**orb2 – Translational regulator orb2, Drosophila melanogaster**

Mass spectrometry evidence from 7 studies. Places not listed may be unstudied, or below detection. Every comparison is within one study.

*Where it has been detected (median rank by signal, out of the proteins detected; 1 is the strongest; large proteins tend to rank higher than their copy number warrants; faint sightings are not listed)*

* testis; #550 of 5700 (1 study)
* head; #2200 of 5300 (3 studies, 1500 to 2900)
* prepupa; #4200 of 6900 (1 study)

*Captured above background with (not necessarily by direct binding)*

* Cmb:GFP with GFP nanobody-TurboID vs flies without Cmb:GFP, in streptavidin pull-downs from testes lysates of Drosophila expressing GFP nanobody-TurboID: 4.4-fold (n=3)

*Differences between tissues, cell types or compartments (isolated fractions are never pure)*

* jump muscle vs flight muscle, in Drosophila melanogaster: 2.4-fold higher (n=2)